# Cavia porcellus MFGE8 (Uncharacterized protein) [H0V1F1]

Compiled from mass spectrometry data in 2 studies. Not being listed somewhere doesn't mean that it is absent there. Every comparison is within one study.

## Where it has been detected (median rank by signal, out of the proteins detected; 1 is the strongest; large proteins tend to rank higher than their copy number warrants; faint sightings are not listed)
  sclera: #180 of 6100 (1 study)
  choroid: #1100 of 6700 (1 study)
  retina: #2500 of 6600 (1 study)

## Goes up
  aortic constriction plus isoproterenol heart failure vs sham control, in left ventricle free wall of guinea pig hearts: 1.4× (n=4)